Title: Homo sapiens GLTP Glycolipid transfer protein (entries 1 to 286 of 572)

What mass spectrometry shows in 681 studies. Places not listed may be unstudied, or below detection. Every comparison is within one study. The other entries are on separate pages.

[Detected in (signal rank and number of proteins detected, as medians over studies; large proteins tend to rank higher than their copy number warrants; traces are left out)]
  organotypic epidermis	#200 of 6700 (1 study)
  MUTZ-3 cells	#220 of 4200 (1 study)
  stratum corneum	#280 of 3500 (1 study)
  esophageal epithelium	#320 of 2500 (1 study)
  skin organoid epidermis	#600 of 7100 (1 study)
  brainstem	#500 of 4000 (1 study)
  sputum	#350 of 1800 (3 studies, 280 to 940)
  white matter	#490 of 2600 (5 studies, 250 to 980)
  articular chondrocytes	#850 of 7200 (1 study)
  medulla oblongata	#550 of 2900 (1 study)
  mammary xenograft tumor (Homo sapiens with Mus musculus)	#930 of 8100 (1 study)
  epidermis	#390 of 1400 (2 studies, 230 to 560)
  epidermis of skin equivalent	#680 of 3700 (1 study)
  MDA-MB-415 cells	#790 of 4000 (1 study)
  myocardium	#1000 of 6000 (1 study)
  substantia nigra	#800 of 3400 (2 studies, 760 to 850)
  gingival crevicular fluid (Homo sapiens with microbial community)	#680 of 2500 (1 study)
  head and neck squamous cell carcinoma tumor	#1300 of 9200 (1 study)
  cardiac endothelial cells	#1300 of 8400 (1 study)
  kidney endothelial cells	#1300 of 8500 (1 study)
  hippocampus	#800 of 3000 (2 studies, 790 to 800)
  brain	#1000 of 4500 (4 studies, 900 to 3100)
  lung endothelial cells	#1400 of 8500 (1 study)
  tumor interstitial fluid	#730 of 2200 (1 study)
  KGN cells	#1000 of 4200 (2 studies, 950 to 1100)
  vagina (microbial community with Homo sapiens)	#360 of 520 (1 study)
  liver endothelial cells	#1500 of 8400 (1 study)
  ocular surface	#650 of 1600 (1 study)
  high-grade glioma	#1100 of 4600 (1 study)
  brain endothelial cells	#1500 of 8500 (1 study)
  endothelial colony forming cells	#1500 of 8300 (1 study)
  teratoma	#980 of 3400 (1 study)
  blood outgrowth endothelial cells	#1600 of 8300 (1 study)
  MCF7 and T47D cells	#1500 of 7400 (1 study)
  tear fluid	#950 of 3000 (5 studies, 580 to 1700)
  bronchoalveolar lavage fluid	#760 of 1800 (1 study)
  HEK293T cells (Homo sapiens with Severe acute respiratory syndrome coronavirus 2)	#1300 of 5200 (1 study)
  skin	#1100 of 3600 (8 studies, middle half 680 to 1200)
  lymphoma cell lines	#1700 of 9100 (1 study)
  dental plaque (microbial community with Homo sapiens)	#920 of 2500 (1 study)
  sensorimotor cortex	#1100 of 3200 (1 study)
  esophagus	#1100 of 3400 (5 studies, 740 to 2200)
  nasal epithelium ALI culture	#1200 of 4300 (1 study)
  HPAF-II cells	#840 of 1900 (1 study)
  nasal epithelium ALI culture (Homo sapiens with Severe acute respiratory syndrome coronavirus 2)	#1300 of 4300 (1 study)
  IMR-90 cells	#1700 of 7500 (1 study)
  dorsolateral prefrontal cortex	#1100 of 2800 (1 study)
  neutrophils	#1100 of 2900 (5 studies, 970 to 1500)
  KM12 cells	#1300 of 4300 (1 study)
  semen	#870 of 1800 (1 study)
  colon goblet cells	#1700 of 6800 (1 study)
  frontal cortex	#1300 of 3900 (4 studies, 540 to 2600)
  anus	#1100 of 2600 (1 study)
  bronchial epithelial cells (Homo sapiens with Severe acute respiratory syndrome-related coronavirus)	#1600 of 5400 (1 study)
  uterine fluid	#1000 of 2400 (1 study)
  meninges	#1000 of 2400 (1 study)
  AC16 cells	#1700 of 6500 (2 studies, 1700 to 1800)
  HCC1937 cells	#1400 of 4100 (1 study)
  pancreas	#1600 of 5400 (2 studies, 870 to 2400)
  coronary artery smooth muscle cells	#1400 of 3700 (2 studies, 1200 to 1500)
  tonsil	#1600 of 5000 (1 study)
  amniotic fluid cells	#1200 of 2700 (1 study)
  RD cells	#2000 of 7700 (2 studies)
  colon	#1700 of 5600 (2 studies, 960 to 2400)
  synovial fibroblasts	#1500 of 4100 (2 studies, 870 to 2000)
  T24 cells	#2000 of 7700 (2 studies, 1900 to 2200)
  cartilage chondrocytes	#1300 of 3100 (1 study)
  NB4 cells	#1400 of 3800 (1 study)
  cerebral cortex	#1700 of 5500 (5 studies, 520 to 2600)
  MFM223 and MDA-MB-231 cells	#2000 of 6900 (1 study)
  bronchial epithelial cells (Homo sapiens with Severe acute respiratory syndrome coronavirus 2)	#1700 of 5400 (1 study)
  COR-L24 cells	#2200 of 8500 (1 study)
  ovarian tumor	#2000 of 7300 (3 studies, 1900 to 4200)
  gingival fibroblasts (Homo sapiens with Human alphaherpesvirus 1)	#1700 of 5200 (1 study)
  osteoblasts	#2000 of 7100 (1 study)
  pancreatic ductal adenocarcinoma xenograft (Homo sapiens with Mus musculus)	#1300 of 2800 (1 study)
  cerebellar cortex	#930 of 1500 (1 study)
  premotor cortex	#1500 of 3700 (1 study)
  MCF10A cells	#2100 of 7400 (3 studies, 1700 to 3800)
  BT-474 cells	#1900 of 6100 (3 studies, 1800 to 3200)
  OV81.2 cells	#2100 of 7200 (1 study)
  bone marrow plasma cells	#1900 of 5900 (1 study)
  HFF-1 cells	#1700 of 4700 (4 studies, 820 to 3400)
  iPSC-derived dopaminergic neurons	#2400 of 8800 (1 study)
  MRC-5 cells	#1700 of 4700 (2 studies, 1100 to 2300)
  blood neutrophils	#1600 of 4000 (6 studies, 300 to 2100)
  urine	#1300 of 2500 (2 studies, 780 to 1800)
  bone marrow mesenchymal stem cells	#2200 of 7100 (1 study)
  colorectal tumor	#2200 of 7000 (2 studies, 1600 to 2700)
  glioblastoma tumor	#1500 of 3100 (1 study)
  platelets	#1500 of 3300 (4 studies, 1200 to 2200)
  bronchial epithelial cells	#1800 of 4600 (2 studies, 1300 to 2300)
  HMEC-1 cells	#1500 of 3300 (1 study)
  mammary epithelial and breast cancer cell lines	#1700 of 4300 (1 study)
  RPE1 cells	#1800 of 4600 (3 studies, 990 to 2000)
  colon cancer cells	#2100 of 6100 (1 study)
  AC16 cells (Homo sapiens with Severe acute respiratory syndrome coronavirus 2)	#1800 of 4400 (1 study)
  pancreatic stellate cells	#1800 of 4200 (1 study)
  Ewing sarcoma cells	#2300 of 7300 (1 study)
  aortic endothelial cells	#2100 of 6100 (2 studies, 1700 to 2500)
  middle temporal gyrus	#1500 of 3200 (1 study)
  KM12C cells	#2200 of 6800 (1 study)
  EA.hy926 cells	#2400 of 7900 (2 studies, 2100 to 2800)
  cerebellum	#1700 of 3700 (4 studies, 510 to 2500)
  nasal mucosa	#1700 of 4000 (1 study)
  dermal fibroblasts	#2100 of 5700 (5 studies, 590 to 3700)
  HepaRG cells	#1400 of 2400 (1 study)
  ES-2 cells	#1900 of 4800 (1 study)
  thyroid gland	#1800 of 4000 (1 study)
  CD8+ T cells	#1500 of 2600 (1 study)
  LNCaP AI cells	#2300 of 6700 (1 study)
  breast	#2400 of 7300 (1 study)
  meningioma	#1300 of 2100 (1 study)
  VCaP cells	#2300 of 6300 (2 studies, 2000 to 2600)
  breast tumor	#1900 of 4500 (2 studies, 980 to 2900)
  HT-29 cells	#2800 of 9100 (3 studies, 1300 to 3900)
  blood platelets	#1800 of 3700 (2 studies, 1700 to 1900)
  olfactory bulb	#1600 of 3000 (2 studies, 1400 to 1900)
  HUVEC	#2500 of 7500 (4 studies, 1600 to 3300)
  MCF-7 cells	#2400 of 6400 (21 studies, middle half 1900 to 2600)
  DAOY cells	#2300 of 5900 (2 studies)
  skin fibroblasts	#2000 of 4500 (6 studies, 1600 to 3800)
  macrophages	#1800 of 3900 (1 study)
  parietal cortex	#1800 of 3700 (1 study)
  mobilized peripheral blood CD34+ cells	#2700 of 8300 (1 study)
  urothelial cells (Homo sapiens with BK polyomavirus)	#2600 of 7500 (1 study)
  patient-derived glioblastoma cells	#1900 of 4100 (1 study)
  lentoid bodies	#2800 of 8700 (1 study)
  urothelial cells	#2600 of 7500 (1 study)
  OECM-1 cells	#2500 of 6700 (1 study)
  MOLT-4 cells	#2400 of 6100 (1 study)
  HMC3 cells	#2700 of 8100 (2 studies, 2000 to 3400)
  temporal lobe	#1900 of 3800 (1 study)
  lung	#2300 of 5800 (5 studies, 1100 to 3600)
  occipital cortex	#1900 of 3800 (1 study)
  T-ALL cells	#2600 of 7500 (1 study)
  differentiated neural progenitor cells	#2400 of 5900 (1 study)
  urinary bladder	#2100 of 4600 (1 study)
  kidney cortex	#2400 of 6200 (1 study)
  EBC-1 cells	#2600 of 7100 (1 study)
  iPSC-derived retinal pigment epithelium	#2700 of 7600 (1 study)
  oral squamous cell carcinoma	#2100 of 4600 (1 study)
  OPM-2 cells	#2800 of 8100 (1 study)
  22Rv1 cells	#2300 of 5600 (6 studies, 1100 to 3300)
  monocyte-derived macrophages	#2400 of 5700 (6 studies, 1300 to 4700)
  myotubes	#2200 of 4800 (1 study)
  heart left ventricle	#2600 of 6800 (2 studies)
  HFFF-TERT fibroblasts	#2600 of 6900 (2 studies, 1600 to 3700)
  honeycomb cyst airway	#1900 of 3500 (1 study)
  T cells	#2300 of 5100 (3 studies, 1800 to 2800)
  MDA-MB-468 cells	#2300 of 5400 (4 studies, 2000 to 4300)
  SKOV3-IP1 cells	#2500 of 6300 (1 study)
  MRC-5 cells (Homo sapiens with Simian adenovirus Y25 with Severe acute respiratory syndrome coronavirus 2)	#2400 of 5900 (1 study)
  HFFF-TERT fibroblasts (Homo sapiens with Vaccinia virus)	#2700 of 6900 (2 studies, 1800 to 3500)
  iPSC-derived macrophages	#3000 of 9100 (1 study)
  OVCAR-3 cells	#3000 of 8700 (2 studies, 2100 to 3800)
  skeletal muscle	#2100 of 4200 (3 studies, 230 to 2500)
  PANC-1 cells	#2900 of 8200 (2 studies, 2400 to 3500)
  femoral artery	#2000 of 3600 (1 study)
  synovial membrane	#2700 of 7000 (1 study)
  colon mucosa	#2100 of 4200 (3 studies, 1700 to 2200)
  LPS141 cells	#2700 of 6600 (1 study)
  KM12SM cells	#2700 of 6700 (1 study)
  pancreatic tumor	#3000 of 8200 (2 studies, 2600 to 3300)
  AsPC-1 cells	#2700 of 6700 (1 study)
  NLF cells	#2000 of 3600 (1 study)
  peripheral blood mononuclear cells	#2500 of 5900 (5 studies, 1300 to 3100)
  leukemic stem/progenitor cells	#2900 of 7800 (1 study)
  Panc 10.05 cells	#2400 of 5500 (1 study)
  skin mast cells	#1800 of 2900 (1 study)
  liver sinusoidal endothelial cells	#2700 of 6800 (1 study)
  T47D cells	#2200 of 4300 (4 studies, 900 to 3200)
  pancreatic cancer cell lines	#2000 of 3500 (1 study)
  RKO cells	#2800 of 7000 (5 studies, 2200 to 4200)
  HEK293 Flp-In cells	#3100 of 8400 (1 study)
  cardiac fibroblasts	#2100 of 3900 (1 study)
  adrenal gland	#2800 of 6900 (2 studies, 2300 to 3300)
  A549 cells (Homo sapiens with Influenza A virus)	#3100 of 8600 (3 studies, 2800 to 5800)
  SNU-C5 cells (Homo sapiens with Escherichia coli)	#3200 of 9100 (1 study)
  dental pulp stem cells	#2200 of 4400 (1 study)
  prefrontal cortex	#3100 of 8500 (1 study)
  double-positive cells	#2600 of 5800 (1 study)
  ovarian clear cell carcinoma cells	#2700 of 6100 (1 study)
  HaCaT cells	#2900 of 7100 (4 studies, 1500 to 5100)
  kidney tubulointerstitium	#2800 of 6800 (1 study)
  monocyte-derived mature dendritic cells (Homo sapiens with Human alphaherpesvirus 1)	#2100 of 3900 (1 study)
  ABC-1 cells	#2000 of 3300 (1 study)
  1BR3-hTERT cells	#2900 of 7400 (1 study)
  foreskin fibroblasts	#2400 of 5100 (2 studies, 1900 to 3000)
  prostate cancer organoids	#2900 of 7100 (1 study)
  RCC4 cells	#2700 of 6300 (1 study)
  pheochromocytoma cells	#2100 of 3600 (1 study)
  jejunal enterocytes	#2700 of 6200 (1 study)
  H441 cells	#3000 of 7700 (2 studies, 2800 to 3300)
  temporal cortex	#2400 of 4800 (2 studies, 2300 to 2400)
  keratinocytes	#2100 of 3700 (2 studies, 2000 to 2200)
  bone marrow mesenchymal progenitor cells	#2000 of 3500 (1 study)
  paraganglioma	#2000 of 3500 (1 study)
  SNU-C5 cells	#3100 of 8000 (1 study)
  Jurkat cells	#2800 of 6500 (14 studies, middle half 2400 to 3800)
  TT cells	#3100 of 8100 (1 study)
  glioblastoma cells	#2900 of 6800 (4 studies, 890 to 4200)
  adipose tissue mast cells	#1900 of 3000 (1 study)
  PC-3 cells	#2900 of 6900 (7 studies, 1200 to 5000)
  Kasumi-1 cells	#1900 of 3000 (1 study)
  memory T cells	#2600 of 5500 (1 study)
  GP2d cells	#2800 of 6200 (1 study)
  MDA-MB-231 cells	#2500 of 4900 (21 studies, middle half 1600 to 2700)
  SK-OV-3 cells	#2500 of 4900 (2 studies, 2200 to 2700)
  low-density neutrophils	#2000 of 3200 (1 study)
  SaOS-2 cells	#3000 of 7000 (1 study)
  osteosarcoma cells	#3000 of 7100 (1 study)
  kidney	#2200 of 3900 (5 studies, 1700 to 2900)
  bone marrow mesenchymal stromal cells	#2700 of 5800 (1 study)
  HFF-1 cells (Homo sapiens with Monkeypox virus)	#2000 of 3000 (1 study)
  Calu-3 cells (Homo sapiens with Severe acute respiratory syndrome coronavirus 2)	#3100 of 7400 (4 studies, 1200 to 4700)
  melanoma	#3100 of 7300 (3 studies, 1200 to 3500)
  mature monocyte-derived dendritic cells (Homo sapiens with human herpesvirus 1)	#2200 of 3800 (1 study)
  HEK293T cells	#3000 of 7000 (17 studies, middle half 2400 to 3700)
  BJ-5ta cells	#2900 of 6400 (1 study)
  melanoma tumor	#1900 of 2700 (1 study)
  Tig120 fibroblasts	#2100 of 3500 (1 study)
  giant cell tumor of bone cells	#3000 of 7000 (1 study)
  naive T cells	#2700 of 5400 (1 study)
  mature monocyte-derived dendritic cells	#2200 of 3800 (1 study)
  Caco-2 cells	#3000 of 6800 (3 studies, 2700 to 4900)
  A1847 cells	#2400 of 4400 (1 study)
  monocyte-derived mature dendritic cells (Homo sapiens with Human alphaherpesvirus 2)	#2300 of 3900 (1 study)
  fibroblasts	#2500 of 4700 (3 studies, 2400 to 4700)
  iPSC-derived microglia	#3000 of 6700 (2 studies, 2600 to 3400)
  U2OS cells	#3000 of 6500 (10 studies, middle half 2200 to 3900)
  RERF-LC-KJ cells	#2100 of 3300 (1 study)
  HFFF2 cells	#3000 of 6700 (1 study)
  THP-1 macrophages	#2800 of 5500 (6 studies, 1700 to 3600)
  granulosa cells	#2500 of 4600 (3 studies, 2300 to 2800)
  cancer cell lines	#3100 of 6900 (2 studies, 2400 to 3900)
  NALM-6 cells	#3400 of 8100 (1 study)
  umbilical vein endothelial cells	#2900 of 5900 (3 studies, 1600 to 3200)
  iPSC-derived midbrain dopaminergic neurons	#3100 of 6800 (2 studies, 2600 to 3700)
  NCI-H2030 cells	#2700 of 5000 (1 study)
  monocytes	#2100 of 3200 (2 studies, 2000 to 2200)
  kidney tubules	#2700 of 5000 (1 study)
  mesangial cells	#3100 of 6800 (1 study)
  monocyte-derived mature dendritic cells	#2400 of 3900 (1 study)
  SCC61 cells	#2200 of 3300 (1 study)
  HT-1080 cells	#2600 of 4600 (4 studies, 2100 to 4600)
  LX-2 cells	#3300 of 7300 (2 studies, 1900 to 4600)
  lung tumor	#3100 of 6600 (3 studies, 2400 to 3800)
  skeletal muscle fibers	#2200 of 3200 (1 study)
  motor cortex	#2100 of 3000 (1 study)
  AMO-1 cells	#2800 of 5300 (1 study)
  ARPE-19 cells	#3100 of 6600 (2 studies, 2800 to 3400)
  lung microvascular endothelial cells	#2600 of 4600 (1 study)
  kidney tubular epithelial cells	#3700 of 9200 (1 study)
  anterior lens capsule	#2900 of 5500 (1 study)
  HFFF-TERT fibroblasts (Homo sapiens with Human betaherpesvirus 5)	#3400 of 7800 (1 study)
  A549 cells	#3300 of 7300 (14 studies, middle half 3200 to 3900)
  iPSC-derived neuronal cells	#3400 of 7600 (1 study)
  hTERT RPE-1 cells	#3500 of 7800 (2 studies, 3400 to 3600)
  retinal pigment epithelium	#3300 of 7100 (1 study)
  A673 cells	#3200 of 6300 (1 study)
  MEG-01 cells	#3400 of 7400 (1 study)
  mature monocyte-derived dendritic cells (Homo sapiens with human herpesvirus 2)	#2500 of 3800 (1 study)
  BT-20 cells	#3100 of 6000 (2 studies, 1200 to 5000)
  microglia	#3400 of 7200 (1 study)
  chronic lymphocytic leukemia cells	#2500 of 4000 (2 studies)
  skin-derived mast cells	#2500 of 4100 (1 study)
  HMy2.C1R cells	#3500 of 7700 (1 study)
  A549-hACE2 cells	#3300 of 6700 (1 study)
  dermal lymphatic endothelial cells	#2700 of 4600 (1 study)
  Flp-In 293 cells	#3500 of 7700 (1 study)
  cancer-associated fibroblasts	#3300 of 6700 (2 studies, 2200 to 4300)
  U937 cells	#3300 of 6800 (2 studies, 2800 to 3900)
  HBEC3-KT cells	#2700 of 4600 (1 study)
  JHOC-5 cells	#3400 of 6900 (2 studies, 2600 to 4100)
  SW480 cells	#3600 of 7900 (5 studies, 2500 to 4700)
  left ventricle	#3100 of 5600 (2 studies, 2800 to 3300)
  A549-hACE2 cells (Homo sapiens with Severe acute respiratory syndrome coronavirus 2)	#3300 of 6700 (1 study)
  THP-1 macrophages (Homo sapiens with Vaccinia virus)	#3500 of 7200 (1 study)
  Huh7 xenograft tumor (Homo sapiens with Mus musculus)	#2700 of 4400 (1 study)
  neurons	#3100 of 5800 (1 study)
  tumor	#3200 of 6200 (1 study)
  soleus muscle	#3100 of 5800 (1 study)
  KM12L4a cells	#3100 of 5600 (1 study)
  choroid plexus organoids	#3300 of 6300 (1 study)
  DLD-1 cells	#3900 of 8900 (3 studies, 1500 to 4100)